Nubp1 (Cytosolic Fe-S cluster assembly factor NUBP1) in Mus musculus

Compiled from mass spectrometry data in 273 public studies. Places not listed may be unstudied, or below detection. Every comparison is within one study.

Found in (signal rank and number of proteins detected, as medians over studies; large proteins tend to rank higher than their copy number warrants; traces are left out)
CGR8 cells [rank 1000 of 6000 (1 study)]
pluripotent stem cells [rank 1100 of 7000 (1 study)]
activated splenocytes [rank 1200 of 5000 (1 study)]
spinal cord stem cell cultures [rank 1700 of 7700 (1 study)]
Renca cells [rank 610 of 920 (1 study)]
renal proximal tubule cells [rank 980 of 2000 (1 study)]
Th2 cells [rank 1900 of 7200 (2 studies, 1600 to 2200)]
primary myoblasts [rank 1700 of 6000 (1 study)]
pancreatic cancer cells [rank 1900 of 7100 (1 study)]
mammary tumor cells [rank 1200 of 2700 (1 study)]
spinal cord neural stem cells [rank 1700 of 5400 (1 study)]
cytotoxic T cells [rank 1900 of 6600 (5 studies, 1700 to 2400)]
CD8+ T cells [rank 2000 of 6700 (11 studies, middle half 1700 to 3000)]
cancer-associated fibroblasts [rank 2000 of 5500 (1 study)]
GT1-7 cells [rank 1600 of 3700 (1 study)]
pre-B cells [rank 1500 of 3000 (2 studies, 1400 to 1500)]
MutuDC cells [rank 2200 of 6400 (1 study)]
activated B cells [rank 2500 of 7800 (2 studies, 2200 to 2800)]
reticulocytes [rank 1300 of 2000 (1 study)]
hepatocytes [rank 2100 of 5800 (2 studies, 1800 to 2500)]
BV-2 cells [rank 2300 of 6200 (3 studies, 1600 to 2800)]
bone marrow-derived dendritic cells [rank 1700 of 3200 (1 study)]
γδT17 cells [rank 2300 of 6100 (1 study)]
activated CD4+ T cells [rank 2100 of 4800 (1 study)]
retinal progenitor cells [rank 2100 of 4700 (1 study)]
muscle stem cells [rank 2500 of 6900 (1 study)]
E0771 cells [rank 2400 of 6000 (1 study)]
IMG microglial cells [rank 2700 of 7700 (2 studies, 2400 to 3100)]
induced regulatory T cells [rank 1900 of 3800 (1 study)]
pancreatic cancer organoids [rank 2300 of 5100 (1 study)]
bone marrow-derived macrophages (Mus musculus with Mycobacterium avium) [rank 1500 of 2100 (1 study)]
T-cell blasts [rank 2100 of 4100 (1 study)]
blood progenitor cells [rank 3000 of 8300 (1 study)]
natural killer cells [rank 2200 of 4600 (2 studies, 1400 to 3000)]
lens fiber cells [rank 1600 of 2400 (1 study)]
hematopoietic progenitor cells [rank 2700 of 6600 (1 study)]
spleen T cells [rank 1900 of 3300 (1 study)]
mast cells [rank 2700 of 6600 (1 study)]
ML-1 cells [rank 2800 of 7000 (1 study)]
Paneth cells [rank 2300 of 4600 (1 study)]
macrophages [rank 2500 of 5500 (2 studies)]
Paneth cells (Mus musculus with Salmonella enterica) [rank 2300 of 4600 (1 study)]
T cells [rank 2700 of 6100 (3 studies, 1900 to 2800)]
marginal zone B cells [rank 2400 of 4900 (1 study)]
splenic marginal zone B cells [rank 2400 of 4900 (1 study)]
bone marrow inflammatory monocytes [rank 2800 of 6700 (1 study)]
muscle satellite cells [rank 1800 of 2700 (1 study)]
embryonic stem cells [rank 2500 of 5100 (22 studies, middle half 2100 to 3100)]
CD4+ T cells [rank 2900 of 7100 (7 studies, 1700 to 3800)]
testis [rank 3200 of 8400 (3 studies, 1600 to 4400)]
bEnd.3 cells [rank 2600 of 5300 (2 studies, 2100 to 3000)]
spleen [rank 3100 of 7500 (7 studies, 2300 to 5800)]
small cell lung cancer cells [rank 2700 of 5700 (1 study)]
AML cells [rank 2700 of 5600 (1 study)]
calvarial osteoblasts [rank 2500 of 4800 (1 study)]
Hoxb8-derived macrophages [rank 2600 of 5100 (2 studies, 2500 to 2700)]
RAW264.7 cells [rank 2600 of 5300 (3 studies, 2600 to 3400)]
MH22a cells [rank 2900 of 6300 (1 study)]
B cells [rank 3100 of 6800 (2 studies, 2200 to 4000)]
NCU10K cells [rank 2300 of 3600 (1 study)]
NIH-3T3 cells [rank 2800 of 5700 (5 studies, 2600 to 3800)]
round spermatids [rank 3000 of 6100 (2 studies, 2100 to 3800)]
C2C12 cells [rank 3000 of 6100 (2 studies, 2900 to 3000)]
CLU177 cells [rank 2400 of 4100 (1 study)]
dorsal root ganglion [rank 3600 of 8800 (2 studies, 3300 to 3900)]
microglia [rank 3000 of 6300 (5 studies, 2700 to 5500)]
lung tumor [rank 2900 of 5500 (1 study)]
peritoneal macrophages [rank 3200 of 6800 (1 study)]
morula [rank 2200 of 3300 (1 study)]
intestine [rank 3500 of 8000 (1 study)]
blastocyst [rank 2500 of 4200 (1 study)]
embryonic fibroblasts [rank 3200 of 6600 (16 studies, middle half 2400 to 3900)]
stomach [rank 3400 of 7700 (1 study)]
immortalized bone marrow-derived macrophages [rank 2600 of 4400 (5 studies, 1300 to 3000)]
bone marrow pro/pre-B cells [rank 2500 of 4200 (1 study)]
neuroblastoma tumor [rank 3600 of 8200 (2 studies, 2800 to 4400)]
NSC-34 cells [rank 3200 of 6300 (1 study)]
fibroblasts [rank 3200 of 6400 (2 studies, 2600 to 3900)]
thymus [rank 3000 of 5700 (2 studies, 2100 to 4000)]
cardiac outflow tract [rank 3200 of 6200 (1 study)]
Ba/F3 cells [rank 2900 of 4900 (3 studies, 2000 to 3400)]
cultured microglia [rank 3400 of 7000 (1 study)]
gonadal white adipocytes [rank 3600 of 7600 (1 study)]
lymph node T cells [rank 3400 of 7000 (1 study)]
Hepa 1-6 cells [rank 3200 of 6100 (2 studies, 1100 to 5400)]
AML12 cells [rank 3100 of 5600 (2 studies, 2300 to 3900)]
bone marrow-derived macrophages [rank 3300 of 6300 (6 studies, 2100 to 4200)]
kidney [rank 3500 of 7000 (8 studies, middle half 3400 to 4700)]
N9 microglia [rank 3400 of 6300 (1 study)]
lung [rank 3800 of 7900 (7 studies, 2700 to 6300)]
mIMCD-3 cells [rank 3100 of 5100 (2 studies, 3000 to 3200)]
bone marrow neutrophils [rank 2800 of 4200 (1 study)]
intestinal epithelial cells [rank 3700 of 7300 (1 study)]
preCFU-E bone marrow progenitors [rank 2900 of 4400 (1 study)]
glomerulus [rank 3700 of 7400 (2 studies, 3300 to 4200)]
spermatogonia [rank 3400 of 5900 (2 studies, 3200 to 3700)]
liver [rank 3500 of 6300 (28 studies, middle half 2800 to 4100)]
J774A.1 cells [rank 3400 of 5900 (1 study)]
splenic red pulp macrophages [rank 3600 of 6400 (1 study)]
bone marrow monocytes [rank 2900 of 4200 (1 study)]
heart [rank 3400 of 5500 (5 studies, 2500 to 4300)]
sciatic nerve [rank 3700 of 6400 (3 studies, 3000 to 4200)]
B16-F10 cells [rank 3900 of 7400 (1 study)]
cortical neurons [rank 3800 of 7000 (2 studies, 2800 to 4900)]
embryonic cerebral cortex [rank 3600 of 6200 (2 studies, 2500 to 4700)]
skin fibroblasts [rank 3400 of 5400 (1 study)]
B16 cells [rank 3500 of 5600 (1 study)]
spleen B cells [rank 3600 of 5900 (2 studies, 3200 to 4000)]
embryo head [rank 4000 of 7400 (1 study)]
pancreatic islets [rank 3600 of 5900 (1 study)]
epididymal white adipose tissue [rank 3900 of 6700 (2 studies, 3200 to 4600)]
small intestine [rank 3900 of 6900 (1 study)]
Neuro-2a cells [rank 4000 of 7200 (2 studies, 3200 to 4900)]
paw skin [rank 4000 of 6900 (2 studies, 3200 to 4700)]
pancreatic epithelial cells [rank 3500 of 5400 (1 study)]
gastruloids [rank 3400 of 5000 (1 study)]
right ventricle [rank 3400 of 4900 (1 study)]
ovary [rank 4400 of 7900 (1 study)]
posterior presomitic mesoderm [rank 4300 of 7400 (1 study)]
colon epithelial cells [rank 4300 of 7300 (2 studies, 3500 to 5200)]
LLC cells [rank 3800 of 5500 (1 study)]
preosteoclasts [rank 3800 of 5600 (1 study)]
cortical astrocytes [rank 4200 of 6500 (1 study)]
spermatocytes [rank 4300 of 7000 (1 study)]
lung fibroblasts [rank 4400 of 7100 (1 study)]
cerebellum [rank 4400 of 6900 (1 study)]
anterior presomitic mesoderm [rank 4600 of 7500 (1 study)]
somites [rank 4700 of 7500 (1 study)]
hippocampus [rank 4700 of 7000 (2 studies, 4600 to 4900)]
spinal cord macrophages [rank 5200 of 8400 (1 study)]
pancreas [rank 4900 of 7400 (2 studies, 4200 to 5500)]
spinal cord [rank 4800 of 6900 (1 study)]
MIN6 cells [rank 5300 of 8300 (1 study)]
brain [rank 5300 of 8300 (5 studies, 5000 to 6700)]
colon [rank 5700 of 9400 (2 studies, 4900 to 6500)]
striatum [rank 5400 of 8300 (2 studies, 5300 to 5500)]
thalamus [rank 5600 of 8800 (1 study)]
cerebral cortex [rank 5900 of 8600 (1 study)]

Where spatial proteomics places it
cytosol [E14TG2a cells]

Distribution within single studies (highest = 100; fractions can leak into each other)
BV-2 cells 100, microglia 59, cultured microglia 36
fractions of neural stem cells: cytosol 100, whole 52, nucleus 8

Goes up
activated vs naive, in primary B cells from mouse lymph nodes: 1.6× (n=3)
LPS and IL-4 (24 h) vs naive, in CD19+ B cells sorted from lymph nodes of adult C57BL/6 mice: 2.3× (n=3)
anti-CD40 + IL-4 (40 h) vs naive, in B cells purified from lymph nodes of adult C57BL/6 mice: 1.9× (n=3)
anti-IgM (40 h) vs naive, in B cells purified from lymph nodes of adult C57BL/6 mice: 2.3× (n=3)
anti-IgM + anti-CD40 (40 h) vs naive, in B cells purified from lymph nodes of adult C57BL/6 mice: 2.6× (n=3)
anti-IgM + anti-CD40 + IL-4 (40 h) vs naive, in B cells purified from lymph nodes of adult C57BL/6 mice: 2.9× (n=3)
anti-IgM + IL-4 (40 h) vs naive, in B cells purified from lymph nodes of adult C57BL/6 mice: 2.4× (n=3)
blastocyst vs full-grown oocyte, in blastocysts from C57BL/6J female x PWK/PhJ male mice, cultured in vitro from 8-cell embryos vs full-grown oocytes of C57BL/6J female mice: 2.6× (n=2)
CD3/CD28 stimulation for 48 h vs not stimulated, Foxk1 knockout, in CD8+ T cells from wild-type mice: 1.9× (n=4)
heterozygous Chchd10 mutant knock-in vs wild type, in heart tissue of mice: 2.3× (n=4)
Kras G12D induction (doxycycline 24 h) vs uninduced, in RNA-crosslinked protein interface fraction (OOPS) of mouse iKras pancreatic ductal adenocarcinoma cells: 1.5× (n=6)
LPS (24 h) vs untreated, in wild type cells, in immortalized adult-derived mouse microglial (IMG) cells: 1.5× (n=3)
wild-type Citrobacter rodentium infection vs uninfected, in intestinal epithelial cells isolated from the colon of mice: 1.4× (n=2)
hepatocyte Tsc1 knockout with RagA GTP vs wild type, in livers of adult female mice after 24 h fasting: 1.4× (n=4)
IL-4 and IL-33 vs untreated, in cultured primary mouse mast cells: 1.9× (n=4)
IgE, IL-4 and IL-33 vs untreated, in cultured primary mouse mast cells: 1.6× (n=4)
low arginine vs normal arginine medium, both with GCN2iB, in mouse MBEC4 brain microvascular endothelial cells: 1.6× (n=3)
24 h activation with anti-CD3/CD28 vs resting, young mice, in naive CD4+ T cells purified from spleens of mice: 1.9× (n=3)
valinomycin vs vehicle, in mouse NIH-3T3 fibroblasts: 5.3× (n=3)

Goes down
trametinib plus nintedanib (3 days) vs untreated, in secreted proteins in concentrated culture supernatant of mouse 9091 pancreatic cancer cells: quantified only in 9091 control (n=3)
trametinib plus nintedanib (7 days) vs untreated, in secreted proteins in concentrated culture supernatant of mouse 9091 pancreatic cancer cells: quantified only in 9091 control (n=3)
quizartinib (24 h) vs untreated, in mouse Ba/F3 cells expressing FLT3-ITD with the insertion in the juxtamembrane domain: 1.5× (n=4)
Compound 27 Elovl1 inhibitor (7 days) vs vehicle, in membrane fraction of bone marrow cells from INR leukemic mice co-cultured with bone marrow endothelial cells: 2.7× (n=3)
wild-type C. rodentium-attached cells (6 dpi) vs uninfected, in EpCAM+ colonic epithelial cells sorted from distal colon of C57BL/6 mice: 1.6× (n=3)
CRM12 C. rodentium-attached cells (6 dpi) vs uninfected, in EpCAM+ colonic epithelial cells sorted from distal colon of C57BL/6 mice: 1.6× (n=3)
CYLD-deficient vs wild-type, day 3 of reprogramming, in mouse embryonic fibroblasts and early iPSC colonies during reprogramming with Yamanaka factors: 3× (n=3)
CYLD-deficient vs wild-type, day 4 of reprogramming, in mouse embryonic fibroblasts and early iPSC colonies during reprogramming with Yamanaka factors: 1.7× (n=3)
serum/LIF steady state vs 2iL ground state, in mouse E14Tg2a embryonic stem cells: 1.5× (n=3)
2iL to serum/LIF for 7 days vs 2iL, in mouse E14Tg2a embryonic stem cells: 1.6× (n=3)
30% caloric restriction vs ad libitum feeding, both with vehicle, in kidney of adult male C57Bl6 mice: quantified only in ad libitum (n=5)
24 h 2D culture of primary hepatocytes vs whole liver, in primary hepatocytes isolated from liver of adult male C57BL/6NTac mice and 2D-cultured vs liver of adult male C57BL/6NTac mice: 1.8× (n=8)
Maea conditional knockout vs wild type, in sorted blood reticulocytes of mice: 1.3× (n=3)

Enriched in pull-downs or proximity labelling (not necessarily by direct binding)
wild-type bait pull-down vs control pull-down, in affinity pull-downs from cultured mouse cells: 2.5× (n=3)

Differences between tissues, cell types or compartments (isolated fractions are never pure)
dorsal spinal cord vs dorsal root ganglia, in Mus musculus: 1.6× lower (n=6)
kidney vs liver, ZT10, in Mus musculus nuclear extract: 1.8× lower (n=3)
nucleus vs whole cell input, in mouse neural stem cells: 5.9× lower (n=4)
nucleus vs cytosol, in mouse neural stem cells: 11× lower (n=4)
exosomes vs parental cell lysate, in Mus musculus T-cell blasts: 2.5× higher (n=3)
TIS vs parental cell lysate, in Mus musculus T-cell blasts: 2× higher (n=3)